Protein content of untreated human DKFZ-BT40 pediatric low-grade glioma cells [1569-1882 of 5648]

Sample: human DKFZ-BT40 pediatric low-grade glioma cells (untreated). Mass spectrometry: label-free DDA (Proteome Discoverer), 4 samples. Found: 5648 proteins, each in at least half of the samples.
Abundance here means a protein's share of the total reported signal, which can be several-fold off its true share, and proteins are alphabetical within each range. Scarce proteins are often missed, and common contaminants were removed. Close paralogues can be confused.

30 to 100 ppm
symbol	description
AAAS	Aladin
AARS2	Alanine--tRNA ligase, mitochondrial
ABCF2	ATP-binding cassette sub-family F member 2
ACO1	Cytoplasmic aconitate hydratase
ACOT13	Acyl-coenzyme A thioesterase 13
ADRM1	Proteasomal ubiquitin receptor ADRM1
AFAP1L1	Actin filament-associated protein 1-like 1
AGFG1	Arf-GAP domain and FG repeat-containing protein 1
AP2A2	AP-2 complex subunit alpha-2
AP3S1	AP-3 complex subunit sigma-1
APP	Amyloid-beta precursor protein
ARFGEF1	Brefeldin A-inhibited guanine nucleotide-exchange protein 1
ARPC1A	Actin-related protein 2/3 complex subunit 1A
ASCC3	Activating signal cointegrator 1 complex subunit 3
ATP5MF	ATP synthase F(0) complex subunit f, mitochondrial
ATP5MK	ATP synthase F(0) complex subunit k, mitochondrial
ATP5PF	ATP synthase peripheral stalk subunit F6, mitochondrial
BAG6	Large proline-rich protein BAG6
BCL9L	B-cell CLL/lymphoma 9-like protein
BCS1L	Mitochondrial chaperone BCS1
BOP1	Ribosome biogenesis protein BOP1
BPGM	Bisphosphoglycerate mutase
BPHL	Serine hydrolase BPHL
BRAT1	Integrator complex assembly factor BRAT1
BST2	Bone marrow stromal antigen 2
C1R	Complement C1r subcomponent
CARM1	Histone-arginine methyltransferase CARM1
CBFB	Core-binding factor subunit beta
CBX1	Chromobox protein homolog 1
CCT6B	T-complex protein 1 subunit zeta-2
CD55	Complement decay-accelerating factor
CD99	CD99 antigen
CDK11B	Cyclin-dependent kinase 11B
CHAMP1	Chromosome alignment-maintaining phosphoprotein 1
CHCHD6	MICOS complex subunit MIC25
CHD4	Chromodomain-helicase-DNA-binding protein 4
CHORDC1	Cysteine and histidine-rich domain-containing protein 1
CIAPIN1	Anamorsin
CISD2	CDGSH iron-sulfur domain-containing protein 2
CIT	Citron Rho-interacting kinase
CLASP1	CLIP-associating protein 1
CLIP1	CAP-Gly domain-containing linker protein 1
CMPK2	UMP-CMP kinase 2, mitochondrial
CNTNAP1	Contactin-associated protein 1
COIL	Coilin
COPS2	COP9 signalosome complex subunit 2
COPS5	COP9 signalosome complex subunit 5
COPS8	COP9 signalosome complex subunit 8
COX20	Cytochrome c oxidase assembly protein COX20, mitochondrial
CPD	Carboxypeptidase D
CPT1A	Carnitine O-palmitoyltransferase 1, liver isoform
CPT2	Carnitine O-palmitoyltransferase 2, mitochondrial
CRYL1	Lambda-crystallin homolog
CSK	Tyrosine-protein kinase CSK
CSNK1A1	Casein kinase I isoform alpha
CSTF1	Cleavage stimulation factor subunit 1
CSTF2	Cleavage stimulation factor subunit 2
CSTF3	Cleavage stimulation factor subunit 3
CTBP1	C-terminal-binding protein 1
CTNNB1	Catenin beta-1
CTNNBL1	Beta-catenin-like protein 1
DAB2	Disabled homolog 2
DAP3	Small ribosomal subunit protein mS29
DDB2	DNA damage-binding protein 2
DDX18	ATP-dependent RNA helicase DDX18
DDX23	Probable ATP-dependent RNA helicase DDX23
DDX41	Probable ATP-dependent RNA helicase DDX41
DENND2A	DENN domain-containing protein 2A
DENND4C	DENN domain-containing protein 4C
DPP3	Dipeptidyl peptidase 3
DPYSL3	Dihydropyrimidinase-related protein 3
DTD1	D-aminoacyl-tRNA deacylase 1
DUT	Deoxyuridine 5'-triphosphate nucleotidohydrolase, mitochondrial
EBNA1BP2	Probable rRNA-processing protein EBP2
ECSCR	Endothelial cell-specific chemotaxis regulator
EDF1	Endothelial differentiation-related factor 1
EEF1E1	Eukaryotic translation elongation factor 1 epsilon-1
EIF1AX	Eukaryotic translation initiation factor 1A, X-chromosomal
EPS15	Epidermal growth factor receptor substrate 15
ERLEC1	Endoplasmic reticulum lectin 1
FAM136A	Protein FAM136A
FECH	Ferrochelatase, mitochondrial
FHL2	Four and a half LIM domains protein 2
FKBP8	Peptidyl-prolyl cis-trans isomerase FKBP8
FLOT1	Flotillin-1
FOXK1	Forkhead box protein K1
FZD1	Frizzled-1
GALNT2	Polypeptide N-acetylgalactosaminyltransferase 2
GCLM	Glutamate--cysteine ligase regulatory subunit
GFPT1	Glutamine--fructose-6-phosphate aminotransferase [isomerizing] 1
GIGYF2	GRB10-interacting GYF protein 2
GM2A	Ganglioside GM2 activator
GNA11	Guanine nucleotide-binding protein subunit alpha-11
GNL3	Guanine nucleotide-binding protein-like 3
GOLGA3	Golgin subfamily A member 3
GOLIM4	Golgi integral membrane protein 4
GRAMD1A	Protein Aster-A
GRSF1	G-rich sequence factor 1
H1-10	Histone H1.10
H6PD	GDH/6PGL endoplasmic bifunctional protein
HAT1	Histone acetyltransferase type B catalytic subunit
HDAC2	Histone deacetylase 2
HEATR1	HEAT repeat-containing protein 1
HEBP1	Heme-binding protein 1
HEBP2	Heme-binding protein 2
HLA-C	HLA class I histocompatibility antigen, C alpha chain
HMGB3	High mobility group protein B3
HMOX2	Heme oxygenase 2
HPRT1	Hypoxanthine-guanine phosphoribosyltransferase
HTRA1	Serine protease HTRA1
IFIT5	Interferon-induced protein with tetratricopeptide repeats 5
IFITM3	Interferon-induced transmembrane protein 3
ILVBL	2-hydroxyacyl-CoA lyase 2
INF2	Inverted formin-2
ITPA	Inosine triphosphate pyrophosphatase
IWS1	Protein IWS1 homolog
KCTD12	BTB/POZ domain-containing protein KCTD12
KIF23	Kinesin-like protein KIF23
KPNA2	Importin subunit alpha-1
KPNA3	Importin subunit alpha-4
KPNA6	Importin subunit alpha-7
KRT18	Keratin, type I cytoskeletal 18
KYAT3	Kynurenine--oxoglutarate transaminase 3
LAMA4	Laminin subunit alpha-4
LAMB1	Laminin subunit beta-1
LAMB2	Laminin subunit beta-2
LAMP2	Lysosome-associated membrane glycoprotein 2
LGALS3	Galectin-3
LOXL2	Lysyl oxidase homolog 2
LSM14A	Protein LSM14 homolog A
LSM3	U6 snRNA-associated Sm-like protein LSm3
LSM6	U6 snRNA-associated Sm-like protein LSm6
LSM7	U6 snRNA-associated Sm-like protein LSm7
LTBP2	Latent-transforming growth factor beta-binding protein 2
LUZP1	Leucine zipper protein 1
MAGED2	Melanoma-associated antigen D2
MAP2K2	Dual specificity mitogen-activated protein kinase kinase 2
MAP7D1	MAP7 domain-containing protein 1
MBNL1	Muscleblind-like protein 1
MCAM	Cell surface glycoprotein MUC18
MPZL1	Myelin protein zero-like protein 1
MRPL15	Large ribosomal subunit protein uL15m
MRPL21	Large ribosomal subunit protein bL21m
MRPL37	Large ribosomal subunit protein mL37
MRPL39	Large ribosomal subunit protein mL39
MRPL48	Large ribosomal subunit protein mL48
MSH6	DNA mismatch repair protein Msh6
MTA1	Metastasis-associated protein MTA1
MTAP	S-methyl-5'-thioadenosine phosphorylase
MTCH1	Mitochondrial carrier homolog 1
MYO1B	Unconventional myosin-Ib
NAA10	N-alpha-acetyltransferase 10
NAA15	N-alpha-acetyltransferase 15, NatA auxiliary subunit
NAA35	N-alpha-acetyltransferase 35, NatC auxiliary subunit
NAPA	Alpha-soluble NSF attachment protein
NAT10	RNA cytidine acetyltransferase
NAT14	Probable N-acetyltransferase 14
NCSTN	Nicastrin
NDRG1	Protein NDRG1
NDUFA2	NADH dehydrogenase [ubiquinone] 1 alpha subcomplex subunit 2
NDUFA8	NADH dehydrogenase [ubiquinone] 1 alpha subcomplex subunit 8
NDUFAF3	NADH dehydrogenase [ubiquinone] 1 alpha subcomplex assembly factor 3
NDUFB5	NADH dehydrogenase [ubiquinone] 1 beta subcomplex subunit 5, mitochondrial
NDUFS5	NADH dehydrogenase [ubiquinone] iron-sulfur protein 5
NDUFS8	NADH dehydrogenase [ubiquinone] iron-sulfur protein 8, mitochondrial
NECTIN2	Nectin-2
NELFA	Negative elongation factor A
NIPSNAP2	Protein NipSnap homolog 2
NOP2	28S rRNA (cytosine(4447)-C(5))-methyltransferase
NRAS	GTPase NRas
NRBP1	Nuclear receptor-binding protein
NUDCD3	NudC domain-containing protein 3
NUP107	Nuclear pore complex protein Nup107
NUP133	Nuclear pore complex protein Nup133
NUP37	Nucleoporin Nup37
NUP85	Nuclear pore complex protein Nup85
NUP88	Nuclear pore complex protein Nup88
OGA	Protein O-GlcNAcase
OSGEP	tRNA N6-adenosine threonylcarbamoyltransferase
P3H3	Prolyl 3-hydroxylase 3
PAPOLA	Poly(A) polymerase alpha
PARP4	Protein mono-ADP-ribosyltransferase PARP4
PARVA	Alpha-parvin
PAXX	Protein PAXX
PCNP	PEST proteolytic signal-containing nuclear protein
PCYT1A	Choline-phosphate cytidylyltransferase A
PDIA5	Protein disulfide-isomerase A5
PDS5A	Sister chromatid cohesion protein PDS5 homolog A
PDXK	Pyridoxal kinase
PEA15	Astrocytic phosphoprotein PEA-15
PEF1	Peflin
PFDN1	Prefoldin subunit 1
PFDN4	Prefoldin subunit 4
PFDN5	Prefoldin subunit 5
PGM2L1	Glucose 1,6-bisphosphate synthase
PGM3	Phosphoacetylglucosamine mutase
PHLDB1	Pleckstrin homology-like domain family B member 1
PHPT1	14 kDa phosphohistidine phosphatase
PHRF1	PHD and RING finger domain-containing protein 1
PICALM	Phosphatidylinositol-binding clathrin assembly protein
PLP2	Proteolipid protein 2
PLRG1	Pleiotropic regulator 1
PLS1	Plastin-1
PNPO	Pyridoxine-5'-phosphate oxidase
POLR2A	DNA-directed RNA polymerase II subunit RPB1
POLR2E	DNA-directed RNA polymerases I, II, and III subunit RPABC1
PON2	Serum paraoxonase/arylesterase 2
PPIH	Peptidyl-prolyl cis-trans isomerase H
PPP1R7	Protein phosphatase 1 regulatory subunit 7
PPP4C	Serine/threonine-protein phosphatase 4 catalytic subunit
PRKRA	Interferon-inducible double-stranded RNA-dependent protein kinase activator A
PRPF31	U4/U6 small nuclear ribonucleoprotein Prp31
PRPSAP2	Phosphoribosyl pyrophosphate synthase-associated protein 2
PTGES2	Prostaglandin E synthase 2
PTGS2	Prostaglandin G/H synthase 2
PTPN1	Tyrosine-protein phosphatase non-receptor type 1
QDPR	Dihydropteridine reductase
QRICH1	Transcriptional regulator QRICH1
QSOX1	Sulfhydryl oxidase 1
RAB18	Ras-related protein Rab-18
RAB32	Ras-related protein Rab-32
RAB3GAP2	Rab3 GTPase-activating protein non-catalytic subunit
RABAC1	Prenylated Rab acceptor protein 1
RABL6	Rab-like protein 6
RAI14	Ankycorbin
RANBP3	Ran-binding protein 3
REEP5	Receptor expression-enhancing protein 5
RHOT2	Mitochondrial Rho GTPase 2
RMDN1	Regulator of microtubule dynamics protein 1
RNASEH2A	Ribonuclease H2 subunit A
RPA3	Replication protein A 14 kDa subunit
RPRD2	Regulation of nuclear pre-mRNA domain-containing protein 2
RPS27L	Ribosomal protein eS27-like
RTCA	RNA 3'-terminal phosphate cyclase
RTF1	RNA polymerase-associated protein RTF1 homolog
SACM1L	Phosphatidylinositol-3-phosphatase SAC1
SAMD9	Sterile alpha motif domain-containing protein 9
SCARF2	Scavenger receptor class F member 2
SDCBP	Syntenin-1
SDF4	45 kDa calcium-binding protein
SEC16A	Protein transport protein Sec16A
SEC23IP	SEC23-interacting protein
SEC24A	Protein transport protein Sec24A
SEPTIN8	Septin-8
SF3B4	Splicing factor 3B subunit 4
SH3PXD2B	SH3 and PX domain-containing protein 2B
SHFL	Shiftless antiviral inhibitor of ribosomal frameshifting protein
SIPA1L3	Signal-induced proliferation-associated 1-like protein 3
SKIC8	Superkiller complex protein 8
SLC1A5	Neutral amino acid transporter B(0)
SLC27A4	Long-chain fatty acid transport protein 4
SLC4A7	Sodium bicarbonate cotransporter 3
SLC7A5	Large neutral amino acids transporter small subunit 1
SLTM	SAFB-like transcription modulator
SNAP23	Synaptosomal-associated protein 23
SNRNP40	U5 small nuclear ribonucleoprotein 40 kDa protein
SNRPC	U1 small nuclear ribonucleoprotein C
SNRPE	Small nuclear ribonucleoprotein E
SNX27	Sorting nexin-27
SPARC	SPARC
SRP68	Signal recognition particle subunit SRP68
SRSF11	Serine/arginine-rich splicing factor 11
SRSF5	Serine/arginine-rich splicing factor 5
STAT3	Signal transducer and activator of transcription 3
STT3B	Dolichyl-diphosphooligosaccharide--protein glycosyltransferase subunit STT3B
SUN2	SUN domain-containing protein 2
SUPT5H	Transcription elongation factor SPT5
SYMPK	Symplekin
SYNE2	Nesprin-2
SYPL1	Synaptophysin-like protein 1
TAPBP	Tapasin
TBCB	Tubulin-folding cofactor B
TBL2	Transducin beta-like protein 2
TBL3	Transducin beta-like protein 3
TGFBI	Transforming growth factor-beta-induced protein ig-h3
THBS1	Thrombospondin-1
THOP1	Thimet oligopeptidase
TIMM9	Mitochondrial import inner membrane translocase subunit Tim9
TLN2	Talin-2
TNPO2	Transportin-2
TOP1	DNA topoisomerase 1
TP53I3	Quinone oxidoreductase PIG3
TRAPPC4	Trafficking protein particle complex subunit 4
TRIM56	E3 ubiquitin-protein ligase TRIM56
TRIP12	E3 ubiquitin-protein ligase TRIP12
TSFM	Elongation factor Ts, mitochondrial
TSG101	Tumor susceptibility gene 101 protein
TSN	Translin
TSPO	Translocator protein
TUBG1	Tubulin gamma-1 chain
TXNL1	Thioredoxin-like protein 1
UBE2D3	Ubiquitin-conjugating enzyme E2 D3
UBTF	Nucleolar transcription factor 1
UBXN1	UBX domain-containing protein 1
UCHL5	Ubiquitin carboxyl-terminal hydrolase isozyme L5
UFD1	Ubiquitin recognition factor in ER-associated degradation protein 1
UMPS	Uridine 5'-monophosphate synthase
UROD	Uroporphyrinogen decarboxylase
USP10	Ubiquitin carboxyl-terminal hydrolase 10
VAC14	Protein VAC14 homolog
VAPB	Vesicle-associated membrane protein-associated protein B/C
VAT1	Synaptic vesicle membrane protein VAT-1 homolog
VBP1	Prefoldin subunit 3
VPS4B	Vacuolar protein sorting-associated protein 4B
WDR18	WD repeat-containing protein 18
WRNIP1	ATPase WRNIP1
XPO5	Exportin-5
XRCC4	DNA repair protein XRCC4
YAP1	Transcriptional coactivator YAP1
YLPM1	YLP motif-containing protein 1
YTHDF2	YTH domain-containing family protein 2
ZC3H14	Zinc finger CCCH domain-containing protein 14
ZC3H18	Zinc finger CCCH domain-containing protein 18
ZNF326	DBIRD complex subunit ZNF326